## MSMEG_2528 – Glycerate kinase in Mycolicibacterium smegmatis

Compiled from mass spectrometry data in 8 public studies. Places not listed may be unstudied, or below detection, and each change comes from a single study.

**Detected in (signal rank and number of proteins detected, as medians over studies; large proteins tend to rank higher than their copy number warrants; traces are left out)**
* cultured cells  #390 of 2800 (7 studies, 180 to 1100)

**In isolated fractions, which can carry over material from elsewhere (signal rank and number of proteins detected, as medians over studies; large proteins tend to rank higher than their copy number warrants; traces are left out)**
* cultured cells, ribosomes  #330 of 3100 (1 study)
* cultured cells, soluble fraction  #420 of 1600 (1 study)